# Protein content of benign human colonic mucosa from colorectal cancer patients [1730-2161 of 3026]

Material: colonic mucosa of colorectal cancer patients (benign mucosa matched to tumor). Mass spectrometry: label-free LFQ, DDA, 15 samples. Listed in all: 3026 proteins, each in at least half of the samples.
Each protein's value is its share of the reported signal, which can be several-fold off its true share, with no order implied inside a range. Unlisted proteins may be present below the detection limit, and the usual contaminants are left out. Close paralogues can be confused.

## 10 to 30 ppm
• A0A0X9T7V9 GCT-A4 light chain variable region
• ABCF1 ATP-binding cassette sub-family F member 1
• ABI1 Abl interactor 1
• ABI3BP Target of Nesh-SH3
• ABR Active breakpoint cluster region-related protein
• ACOT7 Cytosolic acyl coenzyme A thioester hydrolase
• ACSF3 Malonate--CoA ligase ACSF3, mitochondrial
• ACSL3 Fatty acid CoA ligase Acsl3
• ACSS1 Acetyl-coenzyme A synthetase 2-like, mitochondrial
• ADAM10 Disintegrin and metalloproteinase domain-containing protein 10
• ADAR Double-stranded RNA-specific adenosine deaminase
• ADGRE5 Adhesion G protein-coupled receptor E5
• ADSS2 Adenylosuccinate synthetase isozyme 2
• AFDN Afadin
• AGMAT Guanidino acid hydrolase, mitochondrial
• AGPS Alkyldihydroxyacetonephosphate synthase, peroxisomal
• AGRN Agrin
• AIF1 Allograft inflammatory factor 1
• AKR1C1 Aldo-keto reductase family 1 member C1
• ANKFY1 Rabankyrin-5
• ANP32E Acidic leucine-rich nuclear phosphoprotein 32 family member E
• ANXA13 Annexin A13
• AP1M2 AP-1 complex subunit mu-2
• APOD Apolipoprotein D
• APPL2 DCC-interacting protein 13-beta
• ARF6 ADP-ribosylation factor 6
• ARHGAP17 Rho GTPase-activating protein 17
• ARHGEF16 Rho guanine nucleotide exchange factor 16
• ARHGEF7 Rho guanine nucleotide exchange factor 7
• ARL3 ADP-ribosylation factor-like protein 3
• ARMT1 Damage-control phosphatase ARMT1
• ARPC5L Actin-related protein 2/3 complex subunit 5-like protein
• ARSA Arylsulfatase A
• ASMTL Probable bifunctional dTTP/UTP pyrophosphatase/methyltransferase protein
• ASPH Aspartyl/asparaginyl beta-hydroxylase
• ATOX1 Copper transport protein ATOX1
• ATP6V0D1 V-type proton ATPase subunit d 1
• ATP6V1C1 V-type proton ATPase subunit C 1
• ATP6V1H V-type proton ATPase subunit H
• ATP8 ATP synthase protein 8
• BAG1 BAG family molecular chaperone regulator 1
• BASP1 Brain acid soluble protein 1
• BCKDHB 2-oxoisovalerate dehydrogenase subunit beta, mitochondrial
• BCL2L13 Bcl-2-like protein 13
• BCL2L15 Bcl-2-like protein 15
• BPGM Bisphosphoglycerate mutase
• C1QB Complement C1q subcomponent subunit B
• C4A Complement C4-A
• C8A Complement component C8 alpha chain
• C8B Complement component C8 beta chain
• CAB39 Calcium-binding protein 39
• CANT1 Soluble calcium-activated nucleotidase 1
• CAPN5 Calpain-5
• CARMIL1 F-actin-uncapping protein LRRC16A
• CASP7 Caspase-7
• CCDC47 PAT complex subunit CCDC47
• CCDC6 Coiled-coil domain-containing protein 6
• CD163 Scavenger receptor cysteine-rich type 1 protein M130
• CD99 CD99 antigen
• CDC42BPB Serine/threonine-protein kinase MRCK beta
• CDK5RAP3 CDK5 regulatory subunit-associated protein 3
• CDS2 Phosphatidate cytidylyltransferase 2
• CEACAM1 Cell adhesion molecule CEACAM1
• CEACAM7 Cell adhesion molecule CEACAM7
• CELA3A Chymotrypsin-like elastase family member 3A
• CFD Complement factor D
• CFHR1 Complement factor H-related protein 1
• CFI Complement factor I
• CGN Cingulin
• CHDH Choline dehydrogenase, mitochondrial
• CHMP5 Charged multivesicular body protein 5
• CIAPIN1 Anamorsin
• CISD1 CDGSH iron-sulfur domain-containing protein 1
• CLIC2 Chloride intracellular channel protein 2
• CLIP2 CAP-Gly domain-containing linker protein 2
• CLMN Calmin
• CLYBL Citramalyl-CoA lyase, mitochondrial
• CNOT1 CCR4-NOT transcription complex subunit 1
• CNPY3 Protein canopy homolog 3
• COL1A1 Collagen alpha-1(I) chain
• COPS3 COP9 signalosome complex subunit 3
• COPS4 COP9 signalosome complex subunit 4
• COPS6 COP9 signalosome complex subunit 6
• CPN2 Carboxypeptidase N subunit 2
• CPOX Oxygen-dependent coproporphyrinogen-III oxidase, mitochondrial
• CPSF7 Cleavage and polyadenylation specificity factor subunit 7
• CRYZL1 Quinone oxidoreductase-like protein 1
• CSDE1 Cold shock domain-containing protein E1
• CSRP2 Cysteine and glycine-rich protein 2
• CSTF2 Cleavage stimulation factor subunit 2
• CTSG Cathepsin G
• CTSH Pro-cathepsin H
• CUL3 Cullin-3
• CUL4A Cullin-4A
• CUL5 Cullin-5
• CYB5B Cytochrome b5 type B
• DBN1 Drebrin
• DDX46 Probable ATP-dependent RNA helicase DDX46
• DEK Protein DEK
• DGLUCY D-glutamate cyclase, mitochondrial
• DHRS4 Dehydrogenase/reductase SDR family member 4
• DHRS9 Dehydrogenase/reductase SDR family member 9
• DKFZp686G11190 Uncharacterized protein DKFZp686G11190
• DLG1 Disks large homolog 1
• DNAJC11 DnaJ homolog subfamily C member 11
• DPP7 Dipeptidyl peptidase 2
• DRG1 Developmentally-regulated GTP-binding protein 1
• DRG2 Developmentally-regulated GTP-binding protein 2
• DTYMK Thymidylate kinase
• DYNC1LI1 Cytoplasmic dynein 1 light intermediate chain 1
• DYNLL2 Dynein light chain 2, cytoplasmic
• ECI2 Enoyl-CoA delta isomerase 2
• EDC4 Enhancer of mRNA-decapping protein 4
• EFL1 Elongation factor-like GTPase 1
• EIF1AX/EIF1AY Eukaryotic translation initiation factor 1A, X-chromosomal
• EIF3J Eukaryotic translation initiation factor 3 subunit J
• EIF3K Eukaryotic translation initiation factor 3 subunit K
• EIF5 Eukaryotic translation initiation factor 5
• EIF5B Eukaryotic translation initiation factor 5B
• ELOC Elongin-C
• EMD Emerin
• ENAH Protein enabled homolog
• ENDOD1 Endonuclease domain-containing 1 protein
• EPB41L1 Band 4.1-like protein 1
• EPN1 Epsin-1
• EPS15 Epidermal growth factor receptor substrate 15
• EPS15L1 Epidermal growth factor receptor substrate 15-like 1
• ESYT2 Extended synaptotagmin-2
• EWSR1 RNA-binding protein EWS
• FABP3 Fatty acid-binding protein, heart
• FADD FAS-associated death domain protein
• FARP1 FERM, ARHGEF and pleckstrin domain-containing protein 1
• FBLIM1 Filamin-binding LIM protein 1
• FBLN5 Fibulin-5
• FCHO2 F-BAR domain only protein 2
• FDXR NADPH:adrenodoxin oxidoreductase, mitochondrial
• FLOT2 Flotillin-2
• FMOD Fibromodulin
• FN3KRP Ketosamine-3-kinase
• FNTA Protein farnesyltransferase/geranylgeranyltransferase type-1 subunit alpha
• FUBP3 Far upstream element-binding protein 3
• G3BP2 Ras GTPase-activating protein-binding protein 2
• GCDH Glutaryl-CoA dehydrogenase, mitochondrial
• GGA1 ADP-ribosylation factor-binding protein GGA1
• GGT5 Glutathione hydrolase 5 proenzyme
• GIPC2 PDZ domain-containing protein GIPC2
• GMPPA Mannose-1-phosphate guanylyltransferase regulatory subunit alpha
• GNAI3 Guanine nucleotide-binding protein G(i) subunit alpha-3
• GNAO1 Guanine nucleotide-binding protein G(o) subunit alpha
• GNAQ Guanine nucleotide-binding protein G(q) subunit alpha
• GNPNAT1 Glucosamine 6-phosphate N-acetyltransferase
• GOLM1 Golgi membrane protein 1
• GOLPH3 Golgi phosphoprotein 3
• GON7 EKC/KEOPS complex subunit GON7
• GPD1 Glycerol-3-phosphate dehydrogenase [NAD(+)], cytoplasmic
• GPT Alanine aminotransferase 1
• GRPEL1 GrpE protein homolog 1, mitochondrial
• GRSF1 G-rich sequence factor 1
• GSDMD Gasdermin-D
• H6PD GDH/6PGL endoplasmic bifunctional protein
• HCLS1 Hematopoietic lineage cell-specific protein
• HECTD3 E3 ubiquitin-protein ligase HECTD3
• HGS Hepatocyte growth factor-regulated tyrosine kinase substrate
• HIGD1A HIG1 domain family member 1A, mitochondrial
• HIGD2A HIG1 domain family member 2A, mitochondrial
• HLA-DRB1 HLA class II histocompatibility antigen, DRB1 beta chain
• HMOX1 Heme oxygenase 1
• HPCAL1 Hippocalcin-like protein 1
• HPGD 15-hydroxyprostaglandin dehydrogenase [NAD(+)]
• HS1BP3 HCLS1-binding protein 3
• HSPB8 Heat shock protein beta-8
• IBA57 Iron-sulfur cluster assembly factor IBA57, mitochondrial
• IDE Insulin-degrading enzyme
• IDI1 Isopentenyl-diphosphate Delta-isomerase 1
• IFI35 Interferon-induced 35 kDa protein
• IGF2BP2 Insulin-like growth factor 2 mRNA-binding protein 2
• IGHV4-34/IGHV4-38-2 Immunoglobulin heavy variable 4-34
• IGKV2-28/IGKV2D-28/IGKV2-40/… Immunoglobulin kappa variable 2-28
• ITPR3 Inositol 1,4,5-trisphosphate-gated calcium channel ITPR3
• JPT1 Jupiter microtubule associated homolog 1
• KLK1 Kallikrein-1
• KPNA1 Importin subunit alpha-5
• KPNA6 Importin subunit alpha-7
• LACTB Serine beta-lactamase-like protein LACTB, mitochondrial
• LAD1 Ladinin-1
• LBR
• LIN7C Protein lin-7 homolog C
• LIPA Lysosomal acid lipase/cholesteryl ester hydrolase
• LRRC1 Leucine-rich repeat-containing protein 1
• LSM3 U6 snRNA-associated Sm-like protein LSm3
• LSM8 U6 snRNA-associated Sm-like protein LSm8
• LTBP4 Latent-transforming growth factor beta-binding protein 4
• LUC7L3 Luc7-like protein 3
• LZIC Protein LZIC
• MACF1 Microtubule actin crosslinking factor 1
• MACROD1 ADP-ribose glycohydrolase MACROD1
• MAN2A1 Alpha-mannosidase 2
• MAN2B1 Lysosomal alpha-mannosidase
• MAP1B Microtubule-associated protein 1B
• MAPK14 Mitogen-activated protein kinase 14
• MAPRE2 Microtubule-associated protein RP/EB family member 2
• MBNL1 Muscleblind-like protein 1
• MBOAT7 Membrane-bound acylglycerophosphatidylinositol O-acyltransferase MBOAT7
• MEMO1 Protein MEMO1
• MESD LRP chaperone MESD
• MFF Mitochondrial fission factor
• MICAL1 [F-actin]-monooxygenase MICAL1
• MMS19 MMS19 nucleotide excision repair protein homolog
• MOB1A/MOB1B MOB kinase activator 1A
• MRC1 Macrophage mannose receptor 1
• MRC2 C-type mannose receptor 2
• MRPL28 Large ribosomal subunit protein bL28m
• MRPL44 Large ribosomal subunit protein mL44
• MRPL46 Large ribosomal subunit protein mL46
• MRPL50 Large ribosomal subunit protein mL50
• MRPS22 Small ribosomal subunit protein mS22
• MSRB3 Methionine-R-sulfoxide reductase B3
• MT1E Metallothionein-1E
• MTDH Protein LYRIC
• MYDGF Myeloid-derived growth factor
• MYO5B Unconventional myosin-Vb
• NAA15 N-alpha-acetyltransferase 15, NatA auxiliary subunit
• NAE1 NEDD8-activating enzyme E1 regulatory subunit
• NAGA Alpha-N-acetylgalactosaminidase
• NAXD ATP-dependent (S)-NAD(P)H-hydrate dehydratase
• NCLN BOS complex subunit NCLN
• NCSTN Nicastrin
• NDRG3 Protein NDRG3
• NDUFA12 NADH dehydrogenase [ubiquinone] 1 alpha subcomplex subunit 12
• NDUFA7 NADH dehydrogenase [ubiquinone] 1 alpha subcomplex subunit 7
• NDUFB1 NADH dehydrogenase [ubiquinone] 1 beta subcomplex subunit 1
• NDUFB10 NADH dehydrogenase [ubiquinone] 1 beta subcomplex subunit 10
• NDUFB4 NADH dehydrogenase [ubiquinone] 1 beta subcomplex subunit 4
• NDUFB5 NADH dehydrogenase [ubiquinone] 1 beta subcomplex subunit 5, mitochondrial
• NDUFS4 NADH dehydrogenase [ubiquinone] iron-sulfur protein 4, mitochondrial
• NDUFS7 NADH dehydrogenase [ubiquinone] iron-sulfur protein 7, mitochondrial
• NIF3L1 NIF3-like protein 1
• NMT1 Glycylpeptide N-tetradecanoyltransferase 1
• NOLC1 Nucleolar and coiled-body phosphoprotein 1
• NOP58 Nucleolar protein 58
• NPLOC4 Nuclear protein localization protein 4 homolog
• NPTN Neuroplastin
• NQO1 NAD(P)H dehydrogenase [quinone] 1
• NTPCR Cancer-related nucleoside-triphosphatase
• NUBPL Iron-sulfur cluster transfer protein NUBPL
• NUDT2 Bis(5'-nucleosyl)-tetraphosphatase [asymmetrical]
• NUDT5 ADP-sugar pyrophosphatase
• NUP160 Nuclear pore complex protein Nup160
• OAT Ornithine aminotransferase, mitochondrial
• OCIAD1 OCIA domain-containing protein 1
• OLFM4 Olfactomedin-4
• OLFML3 Olfactomedin-like protein 3
• OPLAH 5-oxoprolinase
• OSBP Oxysterol-binding protein 1
• OXSR1 Serine/threonine-protein kinase OSR1
• PABPC4 Polyadenylate-binding protein 4
• PAK1 Serine/threonine-protein kinase PAK 1
• PAPSS1 Bifunctional 3'-phosphoadenosine 5'-phosphosulfate synthase 1
• PBDC1 Protein PBDC1
• PC Pyruvate carboxylase, mitochondrial
• PDAP1 28 kDa heat- and acid-stable phosphoprotein
• PDCD5 Programmed cell death protein 5
• PDE12 2',5'-phosphodiesterase 12
• PDE5A cGMP-specific 3',5'-cyclic phosphodiesterase
• PDHX Pyruvate dehydrogenase protein X component, mitochondrial
• PDS5B Sister chromatid cohesion protein PDS5 homolog B
• PFKFB2 6-phosphofructo-2-kinase/fructose-2,6-bisphosphatase 2
• PFN2 Profilin-2
• PGRMC2 Membrane-associated progesterone receptor component 2
• PIN1 Peptidyl-prolyl cis-trans isomerase NIMA-interacting 1
• PITHD1 PITH domain-containing protein 1
• PITPNA Phosphatidylinositol transfer protein alpha isoform
• PLAA Phospholipase A-2-activating protein
• PLBD1 Phospholipase B-like 1
• PLEK Pleckstrin
• PLEKHA6 Pleckstrin homology domain-containing family A member 6
• PLEKHO2 Pleckstrin homology domain-containing family O member 2
• PLPBP Pyridoxal phosphate homeostasis protein
• PLXNB2 Plexin-B2
• PM20D2 Xaa-Arg dipeptidase
• PMM2 Phosphomannomutase 2
• PMPCB Mitochondrial-processing peptidase subunit beta
• PNPO Pyridoxine-5'-phosphate oxidase
• POFUT1 GDP-fucose protein O-fucosyltransferase 1
• POGLUT3 Protein O-glucosyltransferase 3
• POLR2E DNA-directed RNA polymerases I, II, and III subunit RPABC1
• PPM1A Protein phosphatase 1A
• PPP1R12C Protein phosphatase 1 regulatory subunit 12C
• PPP1R14B Protein phosphatase 1 regulatory subunit 14B
• PPP2R5D Serine/threonine-protein phosphatase 2A 56 kDa regulatory subunit delta isoform
• PPP3CA Protein phosphatase 3 catalytic subunit alpha
• PPP3R1 Calcineurin subunit B type 1
• PPT1 Palmitoyl-protein thioesterase 1
• PRKAA1 5'-AMP-activated protein kinase catalytic subunit alpha-1
• PRKAB1 5'-AMP-activated protein kinase subunit beta-1
• PRKG1 cGMP-dependent protein kinase 1
• PRKRA Interferon-inducible double-stranded RNA-dependent protein kinase activator A
• PRPF31 U4/U6 small nuclear ribonucleoprotein Prp31
• PRXL2A Peroxiredoxin-like 2A
• PRXL2B Prostamide/prostaglandin F synthase
• PSMB5 Proteasome subunit beta type-5
• PSMB9 Proteasome subunit beta type-9
• PSMD10 26S proteasome non-ATPase regulatory subunit 10
• PSMD4 26S proteasome non-ATPase regulatory subunit 4
• PSMD9 26S proteasome non-ATPase regulatory subunit 9
• PTCD3 Small ribosomal subunit protein mS39
• PTPRC Receptor-type tyrosine-protein phosphatase C
• PURB Transcriptional regulator protein Pur-beta
• PYURF Protein preY, mitochondrial
• Q86U75
• Q9UL83 Myosin-reactive immunoglobulin light chain variable region
• RAB18 Ras-related protein Rab-18
• RAB21 Ras-related protein Rab-21
• RAB35 Ras-related protein Rab-35
• RAB5B Ras-related protein Rab-5B
• RAC2 Ras-related C3 botulinum toxin substrate 2
• RAD50 DNA repair protein RAD50
• RALA Ras-related protein Ral-A
• RAP1B/RAP1BL Ras-related protein Rap-1b
• RAP1GDS1 Rap1 GTPase-GDP dissociation stimulator 1
• RBM8A RNA-binding protein 8A
• RCC1 Regulator of chromosome condensation
• RCN2 Reticulocalbin-2
• RDX Radixin
• RECQL ATP-dependent DNA helicase Q1
• REXO2 Oligoribonuclease, mitochondrial
• RHOG Rho-related GTP-binding protein RhoG
• RMDN3 Regulator of microtubule dynamics protein 3
• RNF213 E3 ubiquitin-protein ligase RNF213
• RPE Ribulose-phosphate 3-epimerase
• RPL24 Large ribosomal subunit protein eL24
• RPL35 Large ribosomal subunit protein uL29
• RPL35A Large ribosomal subunit protein eL33
• RPL37A Large ribosomal subunit protein eL43
• RPL38 Large ribosomal subunit protein eL38
• RPRD1B Regulation of nuclear pre-mRNA domain-containing protein 1B
• RPS24 Small ribosomal subunit protein eS24
• RTCA RNA 3'-terminal phosphate cyclase
• S100A14 Protein S100-A14
• S100A8 Protein S100-A8
• SAE1 SUMO-activating enzyme subunit 1
• SAMM50 Sorting and assembly machinery component 50 homolog
• SAP18 Histone deacetylase complex subunit SAP18
• SARS2 Serine--tRNA ligase, mitochondrial
• SATB2 DNA-binding protein SATB2
• SCAMP2 Secretory carrier-associated membrane protein 2
• SCO1 Protein SCO1 homolog, mitochondrial
• SCRIB Protein scribble homolog
• SCRN1 Secernin-1
• SDCBP Syntenin-1
• SEC24D Protein transport protein Sec24D
• SERPINA6 Corticosteroid-binding globulin
• SERPIND1 Heparin cofactor 2
• SFXN3 Sideroflexin-3
• SH3BP1 SH3 domain-binding protein 1
• SH3GL1 Endophilin-A2
• SH3GLB2 Endophilin-B2
• SH3KBP1 SH3 domain-containing kinase-binding protein 1
• SHMT1 Serine hydroxymethyltransferase, cytosolic
• SLC26A3 Chloride anion exchanger
• SLC27A2 Long-chain fatty acid transport protein 2
• SLC3A2 Amino acid transporter heavy chain SLC3A2
• SLC44A1 Choline transporter-like protein 1
• SMARCC2 SWI/SNF complex subunit SMARCC2
• SMC1A Structural maintenance of chromosomes protein 1A
• SNRNP40 U5 small nuclear ribonucleoprotein 40 kDa protein
• SNRPA U1 small nuclear ribonucleoprotein A
• SNRPB/SNRPN Small nuclear ribonucleoprotein-associated proteins B and B'
• SNTB2 Beta-2-syntrophin
• SPAG9 C-Jun-amino-terminal kinase-interacting protein 4
• SPON1 Spondin-1
• SRC Proto-oncogene tyrosine-protein kinase Src
• SRM Spermidine synthase
• SRP68 Signal recognition particle subunit SRP68
• SRPRB Signal recognition particle receptor subunit beta
• SRRM2 Serine/arginine repetitive matrix protein 2
• ST6GALNAC1 Alpha-N-acetylgalactosaminide alpha-2,6-sialyltransferase 1
• STAB1 Stabilin-1
• STAT5B Signal transducer and activator of transcription 5B
• STMN1 Stathmin
• STRN Striatin
• SUMF2 Inactive C-alpha-formylglycine-generating enzyme 2
• SYNE2 Nesprin-2
• SYPL1 Synaptophysin-like protein 1
• TACO1 Translational activator of cytochrome c oxidase 1
• TAPBP Tapasin
• TAX1BP3 Tax1-binding protein 3
• TECR Very-long-chain enoyl-CoA reductase
• THY1 Thy-1 membrane glycoprotein
• TICAM2/TMED7 TIR domain-containing adapter molecule 2
• TIMM44 Mitochondrial import inner membrane translocase subunit TIM44
• TJP1 Tight junction protein 1
• TJP2 Tight junction protein 2
• TM9SF4 Transmembrane 9 superfamily member 4
• TNPO3 Transportin-3
• TOM1L2 TOM1-like protein 2
• TOMM22 Mitochondrial import receptor subunit TOM22 homolog
• TPMT Thiopurine S-methyltransferase
• TPPP Tubulin polymerization-promoting protein
• TPT1 Translationally-controlled tumor protein
• TRIM21 E3 ubiquitin-protein ligase TRIM21
• TRIOBP TRIO and F-actin-binding protein
• TRIP10 Cdc42-interacting protein 4
• TRIP6 Thyroid receptor-interacting protein 6
• TSPAN14 Tetraspanin-14
• TTC1 Tetratricopeptide repeat protein 1
• TTN Titin
• TUBG1/TUBG2 Tubulin gamma-1 chain
• TXNDC12 Thioredoxin domain-containing protein 12
• TXNRD2 thioredoxin-disulfide reductase (NADPH)
• UACA Uveal autoantigen with coiled-coil domains and ankyrin repeats
• UBE2K Ubiquitin-conjugating enzyme E2 K
• UBE2M NEDD8-conjugating enzyme Ubc12
• UFC1 Ubiquitin-fold modifier-conjugating enzyme 1
• UQCRQ Cytochrome b-c1 complex subunit 8
• USH1C Harmonin
• USP15 Ubiquitin carboxyl-terminal hydrolase 15
• VAC14 Protein VAC14 homolog
• VAMP3 Vesicle-associated membrane protein 3
• VAPB Vesicle-associated membrane protein-associated protein B/C
• VBP1 Prefoldin subunit 3
• VIP VIP peptides
• VPS25 Vacuolar protein-sorting-associated protein 25
• VTA1 Vacuolar protein sorting-associated protein VTA1 homolog
• WASHC4 WASH complex subunit 4
• WDR77 Methylosome protein WDR77
• XPO7 Exportin-7
• XRN2 5'-3' exoribonuclease 2
• YBX1 Y-box-binding protein 1
• ZC3HAV1 Zinc finger CCCH-type antiviral protein 1
• ZMPSTE24 CAAX prenyl protease 1 homolog
• ZZEF1 Zinc finger ZZ-type and EF-hand domain-containing protein 1